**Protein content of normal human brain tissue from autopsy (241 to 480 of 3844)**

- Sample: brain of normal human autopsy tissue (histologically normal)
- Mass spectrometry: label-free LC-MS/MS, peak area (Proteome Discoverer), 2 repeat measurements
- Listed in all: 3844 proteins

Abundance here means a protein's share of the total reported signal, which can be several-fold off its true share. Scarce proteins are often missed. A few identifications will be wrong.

- PTPRZ1, Receptor-type tyrosine-protein phosphatase zeta | 0.06%
- PYGB, Glycogen phosphorylase, brain form | 0.059%
- TPM3, Tropomyosin alpha-3 chain | 0.059%
- IDH2, Isocitrate dehydrogenase [NADP], mitochondrial | 0.059%
- NDRG2, Protein NDRG2 | 0.058%
- SEPTIN5, Septin-5 | 0.057%
- DPYSL3, Dihydropyrimidinase-related protein 3 | 0.057%
- AP2B1, AP-2 complex subunit beta | 0.057%
- TPM4, Tropomyosin alpha-4 chain | 0.057%
- HSPE1, 10 kDa heat shock protein, mitochondrial | 0.057%
- SNCG, Gamma-synuclein | 0.056%
- STMN1, Stathmin | 0.056%
- SEPTIN14, Septin-14 | 0.056%, detected in 1 of 2
- SH3GL1, Endophilin-A2 | 0.056%
- TPM1, Tropomyosin alpha-1 chain | 0.055%
- TPM2, Tropomyosin beta chain | 0.055%
- AMPH, Amphiphysin | 0.055%
- GNG2, Guanine nucleotide-binding protein G(I)/G(S)/G(O) subunit gamma-2 | 0.054%
- GSN, Gelsolin | 0.054%
- ATP5PF, ATP synthase peripheral stalk subunit F6, mitochondrial | 0.054%
- SIRT2, NAD-dependent protein deacetylase sirtuin-2 | 0.054%
- CD47, Leukocyte surface antigen CD47 | 0.054%
- COX7A2, Cytochrome c oxidase subunit 7A2, mitochondrial | 0.054%
- NRCAM, Neuronal cell adhesion molecule | 0.053%
- LANCL1, Glutathione S-transferase LANCL1 | 0.053%
- LGALS1, Galectin-1 | 0.053%
- FANCI, Fanconi anemia group I protein | 0.053%
- HSP90B1, Endoplasmin | 0.052%
- AP2A2, AP-2 complex subunit alpha-2 | 0.052%
- ATP2B4, Plasma membrane calcium-transporting ATPase 4 | 0.052%
- ATP2B3, Plasma membrane calcium-transporting ATPase 3 | 0.051%
- ATP2B1, Plasma membrane calcium-transporting ATPase 1 | 0.051%
- SNAP25, Synaptosomal-associated protein 25 | 0.051%
- ATP5F1C, ATP synthase F(1) complex subunit gamma, mitochondrial | 0.051%
- MAPK1, Mitogen-activated protein kinase 1 | 0.051%
- COX6C, Cytochrome c oxidase subunit 6C | 0.051%
- RAB37, Ras-related protein Rab-37 | 0.051%
- RAB39B, Ras-related protein Rab-39B | 0.051%
- EPB41L3, Band 4.1-like protein 3 | 0.051%
- ANXA6, Annexin A6 | 0.05%
- NDUFS1, NADH-ubiquinone oxidoreductase 75 kDa subunit, mitochondrial | 0.05%
- DDAH1, N(G),N(G)-dimethylarginine dimethylaminohydrolase 1 | 0.049%
- ATP2B2, Plasma membrane calcium-transporting ATPase 2 | 0.049%
- FH, Fumarate hydratase, mitochondrial | 0.049%
- RAB33B, Ras-related protein Rab-33B | 0.049%
- ACAT1, Acetyl-CoA acetyltransferase, mitochondrial | 0.048%
- ATP6V1B1, V-type proton ATPase subunit B, kidney isoform | 0.048%
- RAB4B, Ras-related protein Rab-4B | 0.048%
- AP2A1, AP-2 complex subunit alpha-1 | 0.048%
- SEPTIN11, Septin-11 | 0.048%
- RAB6B, Ras-related protein Rab-6B | 0.048%
- LY6H, Lymphocyte antigen 6H | 0.047%
- RAB4A, Ras-related protein Rab-4A | 0.047%
- SIRPA, Tyrosine-protein phosphatase non-receptor type substrate 1 | 0.047%
- ANK2, Ankyrin-2 | 0.047%
- NPEPPS, Puromycin-sensitive aminopeptidase | 0.047%
- PDGFRB, Platelet-derived growth factor receptor beta | 0.047%
- KIT, Mast/stem cell growth factor receptor Kit | 0.047%
- PDGFRA, Platelet-derived growth factor receptor alpha | 0.047%
- ALDH6A1, Methylmalonate-semialdehyde/malonate-semialdehyde dehydrogenase [acylating], mitochondrial | 0.047%
- ALDH1A3, Retinaldehyde dehydrogenase 3 | 0.046%
- XPNPEP3, Xaa-Pro aminopeptidase 3 | 0.046%
- IGSF8, Immunoglobulin superfamily member 8 | 0.046%
- RAB2A, Ras-related protein Rab-2A | 0.046%
- RAB6A, Ras-related protein Rab-6A | 0.046%
- HSPA4, Heat shock 70 kDa protein 4 | 0.046%
- RHOQ, Rho-related GTP-binding protein RhoQ | 0.045%
- AP1B1, AP-1 complex subunit beta-1 | 0.045%
- HSPH1, Heat shock protein 105 kDa | 0.045%
- MAP1A, Microtubule-associated protein 1A | 0.045%
- TF, Serotransferrin | 0.045%
- MAPK3, Mitogen-activated protein kinase 3 | 0.045%
- SUCLG1, Succinate--CoA ligase [ADP/GDP-forming] subunit alpha, mitochondrial | 0.045%
- SEPTIN6, Septin-6 | 0.044%
- SLC3A2, Amino acid transporter heavy chain SLC3A2 | 0.044%
- CSRP1, Cysteine and glycine-rich protein 1 | 0.044%
- TMSB4X, Thymosin beta-4 | 0.044%
- SCRN1, Secernin-1 | 0.044%
- H1-4, Histone H1.4 | 0.044%
- H1-3, Histone H1.3 | 0.044%
- COX5A, Cytochrome c oxidase subunit 5A, mitochondrial | 0.044%
- ALDH7A1, Alpha-aminoadipic semialdehyde dehydrogenase | 0.044%
- TKT, Transketolase | 0.043%
- SRI, Sorcin | 0.043%
- NDUFS3, NADH dehydrogenase [ubiquinone] iron-sulfur protein 3, mitochondrial | 0.043%
- HNRNPK, Heterogeneous nuclear ribonucleoprotein K | 0.043%
- GSTM3, Glutathione S-transferase Mu 3 | 0.042%
- ST13, Hsc70-interacting protein | 0.042%
- RAB12, Ras-related protein Rab-12 | 0.042%
- ADD2, Beta-adducin | 0.042%
- DLD, Dihydrolipoyl dehydrogenase, mitochondrial | 0.041%
- PYGM, Glycogen phosphorylase, muscle form | 0.041%
- SEPTIN8, Septin-8 | 0.041%
- DYNLL2, Dynein light chain 2, cytoplasmic | 0.041%
- PCBP3, Poly(rC)-binding protein 3 | 0.041%
- PGK2, Phosphoglycerate kinase 2 | 0.041%
- STIP1, Stress-induced-phosphoprotein 1 | 0.041%
- NME1, Nucleoside diphosphate kinase A | 0.041%
- NME2, Nucleoside diphosphate kinase B | 0.041%
- GDA, Guanine deaminase | 0.04%
- PDHB, Pyruvate dehydrogenase E1 component subunit beta, mitochondrial | 0.04%
- TUFM, Elongation factor Tu, mitochondrial | 0.04%
- DLAT, Dihydrolipoyllysine-residue acetyltransferase component of pyruvate dehydrogenase complex, mitochondrial | 0.04%
- ATP5PD, ATP synthase peripheral stalk subunit d, mitochondrial | 0.039%
- DYNC1H1, Cytoplasmic dynein 1 heavy chain 1 | 0.039%
- NCDN, Neurochondrin | 0.039%
- STMN2, Stathmin-2 | 0.039%
- ALDH4A1, Delta-1-pyrroline-5-carboxylate dehydrogenase, mitochondrial | 0.039%
- PURA, Transcriptional activator protein Pur-alpha | 0.039%
- FBXO2, F-box only protein 2 | 0.039%
- SEPTIN3, Neuronal-specific septin-3 | 0.039%
- SYNGR3, Synaptogyrin-3 | 0.038%
- COX6B1, Cytochrome c oxidase subunit 6B1 | 0.038%
- OXCT1, Succinyl-CoA:3-ketoacid coenzyme A transferase 1, mitochondrial | 0.038%
- PLEC, Plectin | 0.038%
- PCMT1, Protein-L-isoaspartate(D-aspartate) O-methyltransferase | 0.038%
- PTGES3, Prostaglandin E synthase 3 | 0.037%
- ALDH5A1, Succinate-semialdehyde dehydrogenase, mitochondrial | 0.037%
- ACTR1A, Alpha-centractin | 0.037%
- GATD3B, Glutamine amidotransferase-like class 1 domain-containing protein 3B, mitochondrial | 0.037%
- CRYM, Ketimine reductase mu-crystallin | 0.037%
- CADM3, Cell adhesion molecule 3 | 0.037%
- RTN4, Reticulon-4 | 0.037%
- PFKP, ATP-dependent 6-phosphofructokinase, platelet type | 0.037%
- PHB1, Prohibitin 1 | 0.037%
- PPP2CB, Serine/threonine-protein phosphatase 2A catalytic subunit beta isoform | 0.037%
- PPP2CA, Serine/threonine-protein phosphatase 2A catalytic subunit alpha isoform | 0.037%
- ANXA5, Annexin A5 | 0.037%
- PCBP1, Poly(rC)-binding protein 1 | 0.037%
- UBE2N, Ubiquitin-conjugating enzyme E2 N | 0.036%
- SEPTIN2, Septin-2 | 0.036%
- SLC25A11, Mitochondrial 2-oxoglutarate/malate carrier protein | 0.036%
- ARF5, ADP-ribosylation factor 5 | 0.036%
- HSP90AB4P, Putative heat shock protein HSP 90-beta 4 | 0.036%
- HINT1, Adenosine 5'-monophosphoramidase HINT1 | 0.036%
- PEA15, Astrocytic phosphoprotein PEA-15 | 0.036%
- ATP6V1H, V-type proton ATPase subunit H | 0.036%
- PFN2, Profilin-2 | 0.035%
- NDUFA4, Cytochrome c oxidase subunit NDUFA4 | 0.035%
- RHOB, Rho-related GTP-binding protein RhoB | 0.035%
- BIN1, Myc box-dependent-interacting protein 1 | 0.035%
- PCBP2, Poly(rC)-binding protein 2 | 0.035%
- H2BC26, Histone H2B type 3-B | 0.035%
- ADD1, Alpha-adducin | 0.035%
- OTUB1, Ubiquitin thioesterase OTUB1 | 0.035%
- CTSD, Cathepsin D | 0.035%
- ATP2A2, Sarcoplasmic/endoplasmic reticulum calcium ATPase 2 | 0.034%
- SUMO3, Small ubiquitin-related modifier 3 | 0.034%
- ATP6V1E1, V-type proton ATPase subunit E 1 | 0.034%
- AP2S1, AP-2 complex subunit sigma | 0.033%
- H2BC1, Histone H2B type 1-A | 0.033%
- NDUFA10, NADH dehydrogenase [ubiquinone] 1 alpha subcomplex subunit 10, mitochondrial | 0.033%
- RAP1A, Ras-related protein Rap-1A | 0.033%
- RAP1B, Ras-related protein Rap-1b | 0.033%
- CPLX2, Complexin-2 | 0.033%
- HSPA4L, Heat shock 70 kDa protein 4L | 0.033%
- EVPL, Envoplakin | 0.033%, detected in 1 of 2
- SEPTIN4, Septin-4 | 0.033%
- PHB2, Prohibitin-2 | 0.033%
- EPB41L1, Band 4.1-like protein 1 | 0.032%
- MT1G, Metallothionein-1G | 0.032%
- AQP4, Aquaporin-4 | 0.032%
- CLTB, Clathrin light chain B | 0.032%
- SKP1, S-phase kinase-associated protein 1 | 0.032%
- TXN, Thioredoxin | 0.032%
- HNRNPA2B1, Heterogeneous nuclear ribonucleoproteins A2/B1 | 0.032%
- CCT8, T-complex protein 1 subunit theta | 0.032%
- MGST3, Glutathione S-transferase 3, mitochondrial | 0.032%
- ATP2C1, Calcium-transporting ATPase type 2C member 1 | 0.032%
- ACOT7, Cytosolic acyl coenzyme A thioester hydrolase | 0.032%
- NDUFA5, NADH dehydrogenase [ubiquinone] 1 alpha subcomplex subunit 5 | 0.031%
- GLS, Glutaminase kidney isoform, mitochondrial | 0.031%
- H2BC12, Histone H2B type 1-K | 0.031%
- SLC25A22, Mitochondrial glutamate carrier 1 | 0.031%
- PCSK1N, ProSAAS | 0.031%
- AK1, Adenylate kinase isoenzyme 1 | 0.031%
- CNTNAP1, Contactin-associated protein 1 | 0.031%
- CAP1, Adenylyl cyclase-associated protein 1 | 0.031%
- CLU, Clusterin | 0.031%
- ATP1B2, Sodium/potassium-transporting ATPase subunit beta-2 | 0.031%
- DNAJC5, DnaJ homolog subfamily C member 5 | 0.03%
- RAB7A, Ras-related protein Rab-7a | 0.03%
- TAGLN3, Transgelin-3 | 0.03%
- GNAQ, Guanine nucleotide-binding protein G(q) subunit alpha | 0.03%
- IDH3G, Isocitrate dehydrogenase [NAD] subunit gamma, mitochondrial | 0.03%
- GSTO1, Glutathione S-transferase omega-1 | 0.03%
- GSTM2, Glutathione S-transferase Mu 2 | 0.03%
- RTN1, Reticulon-1 | 0.03%
- NME2P1, Putative nucleoside diphosphate kinase | 0.03%
- DPYSL5, Dihydropyrimidinase-related protein 5 | 0.03%
- CISD1, CDGSH iron-sulfur domain-containing protein 1 | 0.03%
- ACTR1B, Beta-centractin | 0.03%
- H2BC19P, Putative histone H2B type 2-D | 0.03%
- RHOA, Transforming protein RhoA | 0.03%
- RHOC, Rho-related GTP-binding protein RhoC | 0.03%
- CDC42, Cell division control protein 42 homolog | 0.03%
- CAP2, Adenylyl cyclase-associated protein 2 | 0.03%
- HADHA, Trifunctional enzyme subunit alpha, mitochondrial | 0.029%
- SLC25A18, Mitochondrial glutamate carrier 2 | 0.029%
- PHGDH, D-3-phosphoglycerate dehydrogenase | 0.029%
- TALDO1, Transaldolase | 0.029%
- CCT2, T-complex protein 1 subunit beta | 0.029%
- ATP5MF, ATP synthase F(0) complex subunit f, mitochondrial | 0.029%
- H3C15, Histone H3.2 | 0.029%
- GRHPR, Glyoxylate reductase/hydroxypyruvate reductase | 0.029%
- UQCRFS1, Cytochrome b-c1 complex subunit Rieske, mitochondrial | 0.029%
- CADM2, Cell adhesion molecule 2 | 0.029%
- DLST, Dihydrolipoyllysine-residue succinyltransferase component of 2-oxoglutarate dehydrogenase complex, mitochondrial | 0.029%
- RPS27A, Ubiquitin-ribosomal protein eS31 fusion protein | 0.029%
- GNG7, Guanine nucleotide-binding protein G(I)/G(S)/G(O) subunit gamma-7 | 0.029%
- CAND1, Cullin-associated NEDD8-dissociated protein 1 | 0.029%
- ARF3, ADP-ribosylation factor 3 | 0.028%
- RPLP2, Large ribosomal subunit protein P2 | 0.028%
- UBE2V1, Ubiquitin-conjugating enzyme E2 variant 1 | 0.028%
- NEGR1, Neuronal growth regulator 1 | 0.028%
- CNRIP1, CB1 cannabinoid receptor-interacting protein 1 | 0.028%
- HPCAL4, Hippocalcin-like protein 4 | 0.028%
- NCAN, Neurocan core protein | 0.028%
- SLC25A12, Electrogenic aspartate/glutamate antiporter SLC25A12, mitochondrial | 0.028%
- ATP5MG, ATP synthase F(0) complex subunit g, mitochondrial | 0.028%
- FXYD6, FXYD domain-containing ion transport regulator 6 | 0.028%
- EEF1B2, Elongation factor 1-beta | 0.027%
- RAN, GTP-binding nuclear protein Ran | 0.027%
- MAP6, Microtubule-associated protein 6 | 0.027%
- PYGL, Glycogen phosphorylase, liver form | 0.027%
- SLC17A7, Vesicular glutamate transporter 1 | 0.027%
- IMMT, MICOS complex subunit MIC60 | 0.027%
- SUCLA2, Succinate--CoA ligase [ADP-forming] subunit beta, mitochondrial | 0.027%
- CEND1, Cell cycle exit and neuronal differentiation protein 1 | 0.027%
- CCT4, T-complex protein 1 subunit delta | 0.027%
- ATP5PB, ATP synthase peripheral stalk subunit b, mitochondrial | 0.027%
- WDR1, WD repeat-containing protein 1 | 0.026%
- PFKL, ATP-dependent 6-phosphofructokinase, liver type | 0.026%
- LSAMP, Limbic system-associated membrane protein | 0.026%
- GPM6B, Neuronal membrane glycoprotein M6-b | 0.026%
- CLTA, Clathrin light chain A | 0.026%
- HK2, Hexokinase-2 | 0.026%, detected in 1 of 2
- DCTN2, Dynactin subunit 2 | 0.026%
- CCT3, T-complex protein 1 subunit gamma | 0.026%
- SLC17A6, Vesicular glutamate transporter 2 | 0.026%